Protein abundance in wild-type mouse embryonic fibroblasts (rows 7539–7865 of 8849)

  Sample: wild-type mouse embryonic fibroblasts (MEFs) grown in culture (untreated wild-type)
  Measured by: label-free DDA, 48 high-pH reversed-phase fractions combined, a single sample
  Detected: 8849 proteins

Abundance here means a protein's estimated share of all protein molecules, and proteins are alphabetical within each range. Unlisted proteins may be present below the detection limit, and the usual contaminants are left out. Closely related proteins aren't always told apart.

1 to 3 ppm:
  Aass – Alpha-aminoadipic semialdehyde synthase, mitochondrial
  Abca1 – Phospholipid-transporting ATPase ABCA1
  Abca3 – Phospholipid-transporting ATPase ABCA3
  Abhd17c – Alpha/beta hydrolase domain-containing protein 17C
  Acan – Aggrecan core protein
  Acd – Adrenocortical dysplasia protein
  Adamtsl2 – ADAMTS-like protein 2
  Adgra2 – Adhesion G protein-coupled receptor A2
  Adgrl3 – Adhesion G protein-coupled receptor L3
  Adh1 – Alcohol dehydrogenase 1
  Ahdc1 – Transcription factor Gibbin
  Akap7 – A-kinase anchor protein 7 isoform gamma
  Alpl – Alkaline phosphatase, tissue-nonspecific isozyme
  Angptl4 – Angiopoietin-related protein 4
  Ankrd16 – Ankyrin repeat domain-containing protein 16
  Asap3 – Arf-GAP with SH3 domain, ANK repeat and PH domain-containing protein 3
  Atg14 – Beclin 1-associated autophagy-related key regulator
  Atr – Serine/threonine-protein kinase ATR
  Aven – Cell death regulator Aven
  B3galnt2 – UDP-GalNAc:beta-1,3-N-acetylgalactosaminyltransferase 2
  Bach1 – Transcription regulator protein BACH1
  Bap1 – Ubiquitin carboxyl-terminal hydrolase BAP1
  Bcl9l – B-cell CLL/lymphoma 9-like protein
  Birc2 – Baculoviral IAP repeat-containing protein 2
  Btbd10 – BTB/POZ domain-containing protein 10
  Cables1 – CDK5 and ABL1 enzyme substrate 1
  Cacnb1/Cacnb3/Cacnb2 – Voltage-dependent L-type calcium channel subunit beta-1
  Ccn3 – CCN family member 3
  Ccnc – Cyclin-C
  Ccndbp1 – Cyclin-D1-binding protein 1
  Cd200r1/Cd200r5 – Cell surface glycoprotein CD200 receptor 1
  Cd55 – Complement decay-accelerating factor, GPI-anchored
  Ces2e – Pyrethroid hydrolase Ces2e
  Cgnl1 – Cingulin-like protein 1
  Cilp – Cartilage intermediate layer protein 1
  Cluap1 – Clusterin-associated protein 1
  Cp – Ceruloplasmin
  Cpeb2 – Cytoplasmic polyadenylation element-binding protein 2
  Cpxm1 – Probable carboxypeptidase X1
  Ctnna2 – Catenin alpha-2
  Dapk1 – Death-associated protein kinase 1
  Dcbld1 – Discoidin, CUB and LCCL domain-containing protein 1
  Dhh – Desert hedgehog protein
  Dipk1a – Divergent protein kinase domain 1A
  Dock8 – Dedicator of cytokinesis protein 8
  Dolpp1 – Dolichyldiphosphatase 1
  Dpy19l4 – Probable C-mannosyltransferase DPY19L4
  Dzip1l – Cilium assembly protein DZIP1L
  Eme1 – Structure-specific endonuclease subunit EME1
  Epb41l4b – Band 4.1-like protein 4B
  Epb41l5 – Band 4.1-like protein 5
  Eurl – Protein EURL homolog
  F11r – Junctional adhesion molecule A
  Fam117b – Protein FAM117B
  Fam20c – Extracellular serine/threonine protein kinase FAM20C
  Fam219b – Protein FAM219B
  Fam83h – Protein FAM83H
  Fbxl19 – F-box/LRR-repeat protein 19
  Fbxl4 – F-box/LRR-repeat protein 4
  Fes – Tyrosine-protein kinase Fes/Fps
  Fhip1a – FHF complex subunit HOOK-interacting protein 1A
  Fhip2b – FHF complex subunit HOOK-interacting protein 2B
  Foxf2/Foxf1 – Forkhead box protein F2
  Frk – Tyrosine-protein kinase FRK
  Gabpb2 – GA-binding protein subunit beta-2
  Galnt16 – Polypeptide N-acetylgalactosaminyltransferase 16
  Gata4/Gata5/Gata3 – Transcription factor GATA-4
  Gem – GTP-binding protein GEM
  Gpatch4 – G patch domain-containing protein 4
  Hey1 – Hairy/enhancer-of-split related with YRPW motif protein 1
  Hgf – Hepatocyte growth factor
  Hic2 – Hypermethylated in cancer 2 protein
  Hpdl – 4-hydroxyphenylpyruvate dioxygenase-like protein
  Hsd11b1 – 11-beta-hydroxysteroid dehydrogenase 1
  Hycc2 – Hyccin 2
  Ice2 – Little elongation complex subunit 2
  Ikzf5 – Zinc finger protein Pegasus
  Ina – Alpha-internexin
  Iqsec2 – IQ motif and SEC7 domain-containing protein 2
  Irs1 – Insulin receptor substrate 1
  Jade3 – Protein Jade-3
  Jmjd7 – Bifunctional peptidase and (3S)-lysyl hydroxylase Jmjd7
  Josd2 – Josephin-2
  Kctd6 – BTB/POZ domain-containing protein KCTD6
  Klhl12 – Kelch-like protein 12
  L3mbtl2 – Lethal(3)malignant brain tumor-like protein 2
  Lancl3 – LanC-like protein 3
  Ldlrad3 – Low-density lipoprotein receptor class A domain-containing protein 3
  Limk1 – LIM domain kinase 1
  Lnx2 – Ligand of Numb protein X 2
  Lrig1 – Leucine-rich repeats and immunoglobulin-like domains protein 1
  Lrrc17 – Leucine-rich repeat-containing protein 17
  Marf1 – Meiosis regulator and mRNA stability factor 1
  Mast2 – Microtubule-associated serine/threonine-protein kinase 2
  Mastl – Serine/threonine-protein kinase greatwall
  Meltf – Melanotransferrin
  Mks1 – Tectonic-like complex member MKS1
  Mmp11 – Stromelysin-3
  Msh3 – DNA mismatch repair protein Msh3
  Mstn – Growth/differentiation factor 8
  Mthfsd – Methenyltetrahydrofolate synthase domain-containing protein
  Myzap – Myocardial zonula adherens protein
  Nacc2 – Nucleus accumbens-associated protein 2
  Nek8 – Serine/threonine-protein kinase Nek8
  Nfatc3 – Nuclear factor of activated T-cells, cytoplasmic 3
  Nfkbie – NF-kappa-B inhibitor epsilon
  Nkx2-5 – Homeobox protein Nkx-2.5
  Nr2c2 – Nuclear receptor subfamily 2 group C member 2
  Nrbp2 – Nuclear receptor-binding protein 2
  Orai1 – Calcium release-activated calcium channel protein 1
  Pcgf2 – Polycomb group RING finger protein 2
  Pde2a – cGMP-dependent 3',5'-cyclic phosphodiesterase
  Pde3a – cGMP-inhibited 3',5'-cyclic phosphodiesterase 3A
  Phlpp1 – PH domain leucine-rich repeat-containing protein phosphatase 1
  Pigo – GPI ethanolamine phosphate transferase 3, catalytic subunit
  Plekha2 – Pleckstrin homology domain-containing family A member 2
  Plin1 – Perilipin-1
  Ppp1r13b – Apoptosis-stimulating of p53 protein 1
  Prr11 – Proline-rich protein 11
  Pwwp3a – PWWP domain-containing DNA repair factor 3A
  Q3TTL0 – Uncharacterized protein C3orf38 homolog
  Q8BGC1 – UPF0489 protein C5orf22 homolog
  Q9D937 – Uncharacterized protein C11orf98 homolog
  Rad17 – Cell cycle checkpoint protein RAD17
  Rassf5 – Ras association domain-containing protein 5
  Rbm43 – RNA-binding protein 43
  Rbmx2 – RNA-binding motif protein, X-linked 2
  Rcsd1 – CapZ-interacting protein
  Rhou – Rho-related GTP-binding protein RhoU
  Rilpl2 – RILP-like protein 2
  Rin2 – Ras and Rab interactor 2
  Rnf130 – E3 ubiquitin-protein ligase RNF130
  Rps6kc1 – Ribosomal protein S6 kinase delta-1
  Rrm2b – Ribonucleoside-diphosphate reductase subunit M2 B
  Rtn4rl2 – Reticulon-4 receptor-like 2
  Rxra – Retinoic acid receptor RXR-alpha
  Sac3d1 – SAC3 domain-containing protein 1
  Samd8 – Sphingomyelin synthase-related protein 1
  Sema4b – Semaphorin-4B
  Six4 – Homeobox protein SIX4
  Ska1 – SKA complex subunit 1
  Slc12a6 – Solute carrier family 12 member 6
  Slc19a1 – Reduced folate transporter
  Smarca1 – SWI/SNF-related matrix-associated actin-dependent regulator of chromatin subfamily A member 1
  Smyd4 – Protein-lysine N-methyltransferase SMYD4
  Snrnp35 – U11/U12 small nuclear ribonucleoprotein 35 kDa protein
  Spred1 – Sprouty-related, EVH1 domain-containing protein 1
  Spsb2 – SPRY domain-containing SOCS box protein 2
  Srpx – Sushi-repeat-containing protein SRPX
  Stx11 – Syntaxin-11
  Sytl2 – Synaptotagmin-like protein 2
  Taf1 – Transcription initiation factor TFIID subunit 1
  Taf11 – Transcription initiation factor TFIID subunit 11
  Tamalin – General receptor for phosphoinositides 1-associated scaffold protein
  Tbc1d12 – TBC1 domain family member 12
  Tbc1d25 – TBC1 domain family member 25
  Tbkbp1 – TANK-binding kinase 1-binding protein 1
  Tbx4 – T-box transcription factor TBX4
  Tceal1 – Transcription elongation factor A protein-like 1
  Tctn1 – Tectonic-1
  Thsd1 – Thrombospondin type-1 domain-containing protein 1
  Tinagl1 – Tubulointerstitial nephritis antigen-like
  Tmem132c – Transmembrane protein 132C
  Tnfsf9 – Tumor necrosis factor ligand superfamily member 9
  Tnrc6c – Trinucleotide repeat-containing gene 6C protein
  Tpk1 – Thiamine pyrophosphokinase 1
  Trem2 – Triggering receptor expressed on myeloid cells 2
  Trim41 – E3 ubiquitin-protein ligase TRIM41
  Tsen54 – tRNA-splicing endonuclease subunit Sen54
  Ube2q2 – Ubiquitin-conjugating enzyme E2 Q2
  Ube2t – Ubiquitin-conjugating enzyme E2 T
  Uimc1 – BRCA1-A complex subunit RAP80
  Unc93b1 – Protein unc-93 homolog B1
  Usp28 – Ubiquitin carboxyl-terminal hydrolase 28
  Vill – Villin-like protein
  Wdr62 – WD repeat-containing protein 62
  Wipf2 – WAS/WASL-interacting protein family member 2
  Ydjc – Carbohydrate deacetylase
  Zc3h10 – Zinc finger CCCH domain-containing protein 10
  Zdhhc18 – Palmitoyltransferase ZDHHC18
  Zfp62 – Zinc finger protein 62
  Znf185 – Zinc finger protein 185
  Znf532 – Zinc finger protein 532
  Zzz3 – ZZ-type zinc finger-containing protein 3

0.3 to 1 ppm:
  Accs – 1-aminocyclopropane-1-carboxylate synthase-like protein 1
  Ace2 – Angiotensin-converting enzyme 2
  Acss1 – Acetyl-coenzyme A synthetase 2-like, mitochondrial
  Acvr2a – Activin receptor type-2A
  Akna – Microtubule organization protein AKNA
  Arhgap25 – Rho GTPase-activating protein 25
  Arhgap44 – Rho GTPase-activating protein 44
  Arid4b – AT-rich interactive domain-containing protein 4B
  Arvcf – Splicing regulator ARVCF
  Aste1 – Single-strand DNA endonuclease ASTE1
  Atn1 – Atrophin-1
  Axin1 – Axin-1
  Bclaf3 – BCLAF1 and THRAP3 family member 3
  Brf1 – Transcription factor IIIB 90 kDa subunit
  Bub1 – Mitotic checkpoint serine/threonine-protein kinase BUB1
  C1qtnf1 – Complement C1q tumor necrosis factor-related protein 1
  Ca9 – Carbonic anhydrase 9
  Ccdc71 – Coiled-coil domain-containing protein 71
  Ccne1 – G1/S-specific cyclin-E1
  Cdc25b – M-phase inducer phosphatase 2
  Cdca7 – Cell division cycle-associated protein 7
  Cep20 – Centrosomal protein 20
  Chrdl1 – Chordin-like protein 1
  Chst3 – Carbohydrate sulfotransferase 3
  Ckap2l – Cytoskeleton-associated protein 2-like
  Clba1 – Uncharacterized protein CLBA1
  Clcn3 – H(+)/Cl(-) exchange transporter 3
  Clec16a – Protein CLEC16A
  Clec2d – C-type lectin domain family 2 member D
  Cnnm2 – Metal transporter CNNM2
  Col10a1 – Collagen alpha-1(X) chain
  Dach1/Dach2 – Dachshund homolog 1
  Dcaf11 – DDB1- and CUL4-associated factor 11
  Dennd2a – DENN domain-containing protein 2A
  Dffb – DNA fragmentation factor subunit beta
  Dsg2 – Desmoglein-2
  Dtx3 – Probable E3 ubiquitin-protein ligase DTX3
  Echdc3 – Enoyl-CoA hydratase domain-containing protein 3, mitochondrial
  Eepd1 – Endonuclease/exonuclease/phosphatase family domain-containing protein 1
  Eid2 – EP300-interacting inhibitor of differentiation 2
  Elac1 – Zinc phosphodiesterase ELAC protein 1
  Epha7 – Ephrin type-A receptor 7
  Ercc5 – DNA excision repair protein ERCC-5
  Fcgr2 – Low affinity immunoglobulin gamma Fc region receptor II
  Fez1 – Fasciculation and elongation protein zeta-1
  Flywch1 – FLYWCH-type zinc finger-containing protein 1
  Galnt14 – Polypeptide N-acetylgalactosaminyltransferase 14
  Galnt6 – Polypeptide N-acetylgalactosaminyltransferase 6
  Gas2l1 – GAS2-like protein 1
  Ghr – Growth hormone receptor
  Gprc5b – G-protein coupled receptor family C group 5 member B
  Habp4 – Intracellular hyaluronan-binding protein 4
  Hlcs – Biotin--protein ligase
  Hsd11b2 – 11-beta-hydroxysteroid dehydrogenase type 2
  Ift57 – Intraflagellar transport protein 57 homolog
  Irag1 – Inositol 1,4,5-triphosphate receptor associated 1
  Kansl1 – KAT8 regulatory NSL complex subunit 1
  Kiaa1549 – UPF0606 protein KIAA1549
  Klhl17 – Kelch-like protein 17
  Kmt2c – Histone-lysine N-methyltransferase 2C
  Kmt2d – Histone-lysine N-methyltransferase 2D
  L1cam – Neural cell adhesion molecule L1
  L3mbtl3 – Lethal(3)malignant brain tumor-like protein 3
  Lmbr1 – Limb region 1 protein
  Lrfn4 – Leucine-rich repeat and fibronectin type-III domain-containing protein 4
  Lrig2 – Leucine-rich repeats and immunoglobulin-like domains protein 2
  Lrp12 – Low-density lipoprotein receptor-related protein 12
  Ltbr – Tumor necrosis factor receptor superfamily member 3
  Lysmd3 – LysM and putative peptidoglycan-binding domain-containing protein 3
  Malsu1 – Mitochondrial assembly of ribosomal large subunit protein 1
  Mblac1 – Metallo-beta-lactamase domain-containing protein 1
  Mcoln1 – Mucolipin-1
  Mettl18 – Histidine protein methyltransferase 1 homolog
  Mfsd1 – Lysosomal dipeptide transporter MFSD1
  Mfsd14a – Hippocampus abundant transcript 1 protein
  Mfsd14b – Hippocampus abundant transcript-like protein 1
  Mier2 – Mesoderm induction early response protein 2
  Mier3 – Mesoderm induction early response protein 3
  Mkrn1 – E3 ubiquitin-protein ligase makorin-1
  Mpg – DNA-3-methyladenine glycosylase
  Mpv17l2 – Mpv17-like protein 2
  Msantd4 – Myb/SANT-like DNA-binding domain-containing protein 4
  Mtf1 – Metal regulatory transcription factor 1
  Myc – Myc proto-oncogene protein
  Naalad2 – N-acetylated-alpha-linked acidic dipeptidase 2
  Narf – Nuclear prelamin A recognition factor
  Nhsl2 – NHS-like protein 2
  Nsl1 – Kinetochore-associated protein NSL1 homolog
  Nsmaf – Protein FAN
  Nt5m – 5'(3')-deoxyribonucleotidase, mitochondrial
  Nudt18 – 8-oxo-dGDP phosphatase NUDT18
  Nynrin – Protein NYNRIN
  Oasl2 – 2'-5'-oligoadenylate synthase-like protein 2
  Ophn1 – Oligophrenin-1
  Orc2 – Origin recognition complex subunit 2
  P33monox – Putative monooxygenase p33MONOX
  Parp14 – Protein mono-ADP-ribosyltransferase PARP14
  Pdcd7 – Programmed cell death protein 7
  Pgm5 – Phosphoglucomutase-like protein 5
  Phlpp2 – PH domain leucine-rich repeat-containing protein phosphatase 2
  Pias2 – E3 SUMO-protein ligase PIAS2
  Pimreg – Protein PIMREG
  Pja1 – E3 ubiquitin-protein ligase Praja-1
  Pkd1 – Polycystin-1
  Pkp3 – Plakophilin-3
  Plekho1 – Pleckstrin homology domain-containing family O member 1
  Polg – DNA polymerase subunit gamma-1
  Polk – DNA polymerase kappa
  Prr5 – Proline-rich protein 5
  Psd4 – PH and SEC7 domain-containing protein 4
  Ptpdc1 – Protein tyrosine phosphatase domain-containing protein 1
  R3hdm4 – R3H domain-containing protein 4
  Rad51c – DNA repair protein RAD51 homolog 3
  Rad9a – Cell cycle checkpoint control protein RAD9A
  Radil – Ras-associating and dilute domain-containing protein
  Repin1 – DNA-binding protein REPIN1
  Reps2 – RalBP1-associated Eps domain-containing protein 2
  Rere – Arginine-glutamic acid dipeptide repeats protein
  Rnf128 – E3 ubiquitin-protein ligase RNF128
  Rnf217 – E3 ubiquitin-protein ligase RNF217
  Rpgrip1l – Protein fantom
  Sash3 – SAM and SH3 domain-containing protein 3
  Shc4 – SHC-transforming protein 4
  Slc25a28 – Mitoferrin-2
  Slc49a4 – Solute carrier family 49 member 4
  Smoc1 – SPARC-related modular calcium-binding protein 1
  Snapc1 – snRNA-activating protein complex subunit 1
  Snx29 – Sorting nexin-29
  Spty2d1 – Protein SPT2 homolog
  Ssc5d – Soluble scavenger receptor cysteine-rich domain-containing protein SSC5D
  Tctn3 – Tectonic-3
  Tesk2 – Dual specificity testis-specific protein kinase 2
  Trim21 – E3 ubiquitin-protein ligase TRIM21
  Ubxn8 – UBX domain-containing protein 8
  Ugt8 – 2-hydroxyacylsphingosine 1-beta-galactosyltransferase
  Upp2 – Uridine phosphorylase 2
  Vangl2 – Vang-like protein 2
  Vgll3 – Transcription cofactor vestigial-like protein 3
  Wasf3 – Actin-binding protein WASF3
  Yju2b – Probable splicing factor YJU2B
  Znf385a – Zinc finger protein 385A
  Znf516 – Zinc finger protein 516
  Znrf1 – E3 ubiquitin-protein ligase ZNRF1